Title: AGG4 (Agg2 paralog) in Chlamydomonas reinhardtii [CHLRE_17g738050v5]

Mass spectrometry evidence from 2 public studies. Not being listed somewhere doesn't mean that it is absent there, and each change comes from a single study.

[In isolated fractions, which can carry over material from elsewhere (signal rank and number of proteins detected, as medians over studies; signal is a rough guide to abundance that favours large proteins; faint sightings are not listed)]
- cilia | rank 75 of 940 (1 study)

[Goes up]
- cultures of Chlamydomonas reinhardtii low-starch strain CC-4325 sta1-1 grown in TAP medium | 0.2 M NaCl for 18 h vs time-matched control without added NaCl | 1.6× (n=2)
- cultures of Chlamydomonas reinhardtii low-starch strain CC-4325 sta1-1 grown in TAP medium | 0.2 M NaCl for 18 h vs onset of NaCl stress (0 h) | 1.4× (n=2)

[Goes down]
- isolated cilia of Chlamydomonas reinhardtii strain CC-124 (M32) | fmg1a-fmg1b double mutant vs wild type | 2.2× (n=5)